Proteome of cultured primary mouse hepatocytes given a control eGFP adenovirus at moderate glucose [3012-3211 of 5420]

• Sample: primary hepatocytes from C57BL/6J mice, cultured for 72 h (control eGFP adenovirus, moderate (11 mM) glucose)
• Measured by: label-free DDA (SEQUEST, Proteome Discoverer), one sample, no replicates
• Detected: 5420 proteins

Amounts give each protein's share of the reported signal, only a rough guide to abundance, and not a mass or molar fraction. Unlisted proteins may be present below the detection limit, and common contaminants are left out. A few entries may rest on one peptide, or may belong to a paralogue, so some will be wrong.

B4galt1 (Beta-1,4-galactosyltransferase 1): 7.5 ppm; Krt19 (Keratin, type I cytoskeletal 19): 7.5 ppm; Tatdn1 (Deoxyribonuclease TATDN1): 7.5 ppm; Bnip3 (BCL2/adenovirus E1B 19 kDa protein-interacting protein 3): 7.5 ppm; Mrpl50 (Large ribosomal subunit protein mL50): 7.5 ppm; Rhod (Rho-related GTP-binding protein RhoD): 7.5 ppm; Tk2 (Thymidine kinase 2, mitochondrial): 7.5 ppm; Tdrd7 (Tudor domain-containing protein 7): 7.4 ppm; Frrs1 (Ferric-chelate reductase 1): 7.4 ppm; Ubtf (Nucleolar transcription factor 1): 7.4 ppm; Galk2 (N-acetylgalactosamine kinase): 7.4 ppm.
Mtm1 (Myotubularin): 7.4 ppm; C6 (Complement component C6): 7.4 ppm; Mcm3 (DNA replication licensing factor MCM3): 7.4 ppm; Igha (Immunoglobulin heavy constant alpha): 7.4 ppm; Trabd (TraB domain-containing protein): 7.4 ppm; Ncoa5 (Nuclear receptor coactivator 5): 7.4 ppm; Ggact (Gamma-glutamylaminecyclotransferase): 7.4 ppm; Prps2 (Ribose-phosphate pyrophosphokinase 2): 7.4 ppm; Prg4 (Proteoglycan 4 (megakaryocyte stimulating factor, articular superficial zone protein)): 7.4 ppm; Syap1 (Synapse-associated protein 1): 7.4 ppm; Chchd1 (Small ribosomal subunit protein mS37): 7.4 ppm.
Ahr (Aryl hydrocarbon receptor): 7.3 ppm; Akap1 (A-kinase anchor protein 1, mitochondrial): 7.3 ppm; Dpy19l1 (Protein C-mannosyl-transferase DPY19L1): 7.3 ppm; Surf6 (Surfeit locus protein 6): 7.3 ppm; Rbm45 (RNA-binding protein 45): 7.3 ppm; Rictor (Rapamycin-insensitive companion of mTOR): 7.3 ppm; Cog1 (Conserved oligomeric Golgi complex subunit 1): 7.3 ppm; Praf2 (PRA1 family protein 2): 7.3 ppm; Tmem254 (Transmembrane protein 254): 7.3 ppm; Srd5a1 (3-oxo-5-alpha-steroid 4-dehydrogenase): 7.3 ppm; Alg11 (GDP-Man:Man(3)GlcNAc(2)-PP-Dol alpha-1,2-mannosyltransferase): 7.2 ppm.
Ate1 (Arginyl-tRNA--protein transferase 1): 7.2 ppm; Bag1 (BAG family molecular chaperone regulator 1): 7.2 ppm; Tigar (Fructose-2,6-bisphosphatase TIGAR): 7.2 ppm; Tsc22d2 (TSC22 domain family protein 2): 7.2 ppm; Mtch1 (Mitochondrial carrier homolog 1): 7.2 ppm; Afg1l (AFG1-like ATPase): 7.2 ppm; Ptar1 (Protein prenyltransferase alpha subunit repeat containing 1): 7.2 ppm; Parp4 (Protein mono-ADP-ribosyltransferase PARP4): 7.2 ppm; Washc2 (WASH complex subunit 2): 7.2 ppm; Exosc7 (Exosome complex exonuclease RRP42): 7.2 ppm; Klhdc4 (Kelch domain containing 4): 7.2 ppm.
Akr1b8 (Aldose reductase-related protein 2): 7.2 ppm; Gopc (Golgi-associated PDZ and coiled-coil motif-containing protein): 7.2 ppm; Srsf4 (Serine and arginine-rich splicing factor 4): 7.2 ppm; Pts (6-pyruvoyl tetrahydrobiopterin synthase): 7.2 ppm; Glmp (Glycosylated lysosomal membrane protein): 7.1 ppm; Tprg1l (Tumor protein p63-regulated gene 1-like protein): 7.1 ppm; Sdf2 (Stromal cell derived factor 2): 7.1 ppm; Pml (Protein PML): 7.1 ppm; Pycr2 (Pyrroline-5-carboxylate reductase 2): 7.1 ppm; Exoc1 (Exocyst complex component 1): 7.1 ppm; Ube3c (Ubiquitin-protein ligase E3C): 7.1 ppm.
Ovca2 (Esterase OVCA2): 7.1 ppm; Nob1 (RNA-binding protein NOB1): 7.1 ppm; Mrpl51 (Large ribosomal subunit protein mL51): 7.1 ppm; Stat6 (Signal transducer and transcription activator 6): 7 ppm; Gdpgp1 (GDP-D-glucose phosphorylase 1): 7 ppm; Mrpl27 (Large ribosomal subunit protein bL27m): 7 ppm; Mapkapk2 (MAP kinase-activated protein kinase 2): 7 ppm; Gnl3 (Guanine nucleotide-binding protein-like 3): 7 ppm; Rbp1 (Retinol-binding protein 1): 7 ppm; Ubfd1 (Ubiquitin domain-containing protein UBFD1): 7 ppm; Grwd1 (Glutamate-rich WD repeat-containing protein 1): 7 ppm.
Sorbs1 (Sorbin and SH3 domain containing 1): 7 ppm; Rnf181 (E3 ubiquitin-protein ligase RNF181): 7 ppm; Pigt (GPI-anchor transamidase component PIGT): 7 ppm; Dsc2 (Desmocollin-2): 7 ppm; Ctbp1 (C-terminal-binding protein 1): 7 ppm; Slc6a13 (Sodium- and chloride-dependent GABA transporter 2): 7 ppm; Npc2 (NPC intracellular cholesterol transporter 2): 7 ppm; Usp39 (Ubiquitin carboxyl-terminal hydrolase 39): 6.9 ppm; Pla2g15 (Lysosomal phospholipase A and acyltransferase): 6.9 ppm; Hmgb3 (High mobility group protein B3): 6.9 ppm; Cd44 (CD44 antigen): 6.9 ppm.
Prrc2a (Protein PRRC2A): 6.9 ppm; Mrps10 (Small ribosomal subunit protein uS10m): 6.9 ppm; Slc22a18 (Solute carrier family 22 member 18): 6.9 ppm; Gbp7 (Guanylate-binding protein 7): 6.9 ppm; Slc6a12 (Transporter): 6.9 ppm; Osbpl1a (Oxysterol-binding protein-related protein 1): 6.9 ppm; Smarce1 (SWI/SNF-related matrix-associated actin-dependent regulator of chromatin subfamily E member 1): 6.9 ppm; Smad2 (Mothers against decapentaplegic homolog 2): 6.9 ppm; Dusp23 (Dual specificity protein phosphatase 23): 6.9 ppm; Rrm1 (Ribonucleoside-diphosphate reductase large subunit): 6.8 ppm; Vps26b (Vacuolar protein sorting-associated protein 26B): 6.8 ppm.
Paip2 (Polyadenylate-binding protein-interacting protein 2): 6.8 ppm; Pex26 (Peroxisome assembly protein 26): 6.8 ppm; Nap1l1 (Nucleosome assembly protein 1-like 1): 6.8 ppm; Ube2d2 (Ubiquitin-conjugating enzyme E2 D2): 6.8 ppm; Gas2 (Growth arrest-specific protein 2): 6.8 ppm; Ppp2r1b (Protein phosphatase 2, regulatory subunit A, beta): 6.8 ppm; Appl2 (DCC-interacting protein 13-beta): 6.8 ppm; Zng1 (Zinc-regulated GTPase metalloprotein activator 1): 6.8 ppm; Csrp2 (Cysteine and glycine-rich protein 2): 6.8 ppm; Fadd (FAS-associated death domain protein): 6.8 ppm; Aak1 (AP2-associated protein kinase 1): 6.7 ppm.
Srsf10 (Serine/arginine-rich splicing factor 10): 6.7 ppm; Wdr43 (WD repeat-containing protein 43): 6.7 ppm; S2bpcox16 (Cytochrome c oxidase assembly protein COX16 homolog, mitochondrial): 6.7 ppm; Uck2 (Uridine-cytidine kinase 2): 6.7 ppm; Nme3 (Nucleoside diphosphate kinase 3): 6.7 ppm; Nisch (Nischarin): 6.7 ppm; Abhd4 ((Lyso)-N-acylphosphatidylethanolamine lipase): 6.7 ppm; Necap1 (Adaptin ear-binding coat-associated protein 1): 6.7 ppm; Psmf1 (Proteasome inhibitor PI31 subunit): 6.7 ppm; Pla2g6 (85/88 kDa calcium-independent phospholipase A2): 6.7 ppm; Pfkfb3 (6-phosphofructo-2-kinase/fructose-2, 6-biphosphatase 3 splice variant 2): 6.7 ppm.
Yipf4 (Protein YIPF4): 6.7 ppm; Bcl2l13 (Bcl-2-like protein 13): 6.6 ppm; Mrpl40 (Large ribosomal subunit protein mL40): 6.6 ppm; Hspa14 (Heat shock 70 kDa protein 14): 6.6 ppm; Sharpin (Sharpin): 6.6 ppm; Htatsf1 (17S U2 SnRNP complex component HTATSF1): 6.6 ppm; Znf207 (BUB3-interacting and GLEBS motif-containing protein ZNF207): 6.6 ppm; Esrp2 (Epithelial splicing regulatory protein 2): 6.6 ppm; Limd1 (LIM domain-containing protein 1): 6.6 ppm; Bloc1s1 (Biogenesis of lysosome-related organelles complex 1 subunit 1): 6.6 ppm; Ncbp2 (Nuclear cap-binding protein subunit 2): 6.6 ppm.
Ecsit (Evolutionarily conserved signaling intermediate in Toll pathway, mitochondrial): 6.6 ppm; Stx18 (Syntaxin-18): 6.6 ppm; Parva (Alpha-parvin): 6.6 ppm; Lin7a (Protein lin-7 homolog A): 6.6 ppm; Chmp5 (Charged multivesicular body protein 5): 6.6 ppm; Rpl7l1 (Large ribosomal subunit protein uL30-like 1): 6.6 ppm; Dhodh (Dihydroorotate dehydrogenase (quinone), mitochondrial): 6.5 ppm; Nrbp1 (Nuclear receptor-binding protein): 6.5 ppm; Emc3 (ER membrane protein complex subunit 3): 6.5 ppm; Rab24 (Ras-related protein Rab-24): 6.5 ppm; Rdm1 (RAD52 motif-containing protein 1): 6.5 ppm.
Fhip2a (FHF complex subunit HOOK interacting protein 2A): 6.5 ppm; Rabac1 (PRA1 family protein): 6.5 ppm; Lnpep (Leucyl-cystinyl aminopeptidase): 6.5 ppm; Cd9 (CD9 antigen): 6.5 ppm; Sf3b6 (Splicing factor 3B subunit 6): 6.5 ppm; Hgsnat (Heparan-alpha-glucosaminide N-acetyltransferase): 6.4 ppm; Gsk3a (Glycogen synthase kinase-3 alpha): 6.4 ppm; Gak (Cyclin-G-associated kinase): 6.4 ppm; Dhrs3 (Short-chain dehydrogenase/reductase 3): 6.4 ppm; Pin4 (Peptidyl-prolyl cis-trans isomerase NIMA-interacting 4): 6.4 ppm; Stx4 (Syntaxin-4): 6.4 ppm.
Otud6b (ubiquitinyl hydrolase 1): 6.4 ppm; Slc25a44 (Solute carrier family 25 member 44): 6.4 ppm; Smpd2 (Sphingomyelin phosphodiesterase 2): 6.4 ppm; Serpinf2 (Alpha-2-antiplasmin): 6.3 ppm; Cpsf1 (Cleavage and polyadenylation specificity factor subunit 1): 6.3 ppm; Plrg1 (Pleiotropic regulator 1): 6.3 ppm; Arl6ip1 (ADP-ribosylation factor-like protein 6-interacting protein 1): 6.3 ppm; Ubxn6 (UBX domain-containing protein 6): 6.3 ppm; Psmb10 (Proteasome subunit beta type-10): 6.3 ppm; Fn3k (Fructosamine-3-kinase): 6.3 ppm; Src (Proto-oncogene tyrosine-protein kinase Src): 6.3 ppm.
Gnl2 (Nucleolar GTP-binding protein 2): 6.3 ppm; Ptk2b (Protein-tyrosine kinase 2-beta): 6.3 ppm; Thoc6 (THO complex subunit 6 homolog): 6.3 ppm; Akt2 (RAC-beta serine/threonine-protein kinase): 6.3 ppm; Btd (Biotinidase): 6.3 ppm; Trappc12 (Trafficking protein particle complex subunit 12): 6.3 ppm; Ccdc6 (Coiled-coil domain-containing protein 6): 6.2 ppm; Pnkd (Probable thioesterase PNKD): 6.2 ppm; Mrpl32 (Large ribosomal subunit protein bL32m): 6.2 ppm; Srrm1 (Serine/arginine repetitive matrix protein 1): 6.2 ppm; Inhca (Inhibitor of carbonic anhydrase): 6.2 ppm.
Ceacam1 (Cell adhesion molecule CEACAM1): 6.2 ppm; Nme1 (Nucleoside diphosphate kinase A): 6.2 ppm; Pspc1 (Paraspeckle component 1): 6.2 ppm; Naa20 (N-alpha-acetyltransferase 20): 6.2 ppm; Eif2ak2 (Interferon-induced, double-stranded RNA-activated protein kinase): 6.2 ppm; Ppih (Peptidyl-prolyl cis-trans isomerase): 6.2 ppm; Ifitm3 (Interferon-induced transmembrane protein 3): 6.2 ppm; Sel1l (Protein sel-1 homolog 1): 6.2 ppm; Sdc4 (Syndecan-4): 6.2 ppm; Actr10 (Actin-related protein 10): 6.2 ppm; Pgghg (Protein-glucosylgalactosylhydroxylysine glucosidase): 6.2 ppm.
Dnase2 (Deoxyribonuclease-2-alpha): 6.2 ppm; Gadd45gip1 (Large ribosomal subunit protein mL64): 6.2 ppm; Cpsf2 (Cleavage and polyadenylation specificity factor subunit 2): 6.2 ppm; Inpp5a (inositol-polyphosphate 5-phosphatase): 6.2 ppm; Atp6v1f (V-type proton ATPase subunit F): 6.1 ppm; Nudt8 (Mitochondrial coenzyme A diphosphatase NUDT8): 6.1 ppm; Ccdc124 (Coiled-coil domain-containing protein 124): 6.1 ppm; Pex11g (Peroxisomal membrane protein 11C): 6.1 ppm; Pigr (Polymeric immunoglobulin receptor): 6.1 ppm; Atg4b (Cysteine protease): 6.1 ppm; Mtfp1 (Mitochondrial fission process protein 1): 6.1 ppm.
Polr2h (DNA-directed RNA polymerases I, II, and III subunit RPABC3): 6.1 ppm; Lrrc40 (Leucine-rich repeat-containing protein 40): 6.1 ppm; Mvd (Diphosphomevalonate decarboxylase): 6 ppm; Papss1 (Bifunctional 3'-phosphoadenosine 5'-phosphosulfate synthase 1): 6 ppm; Supt4h1a (Transcription elongation factor SPT4-A): 6 ppm; Actr1b (Beta-centractin): 6 ppm; Clcc1 (Chloride channel CLIC-like protein 1): 6 ppm; Cyp2j6 (Cytochrome P450 2J6): 6 ppm; Kank2 (KN motif and ankyrin repeat domain-containing protein 2): 6 ppm; Kif2a (Kinesin-like protein): 6 ppm; Sptlc2 (Serine palmitoyltransferase 2): 6 ppm.
Mrpl23 (Large ribosomal subunit protein uL23m): 6 ppm; Slc33a1 (Acetyl-coenzyme A transporter 1): 6 ppm.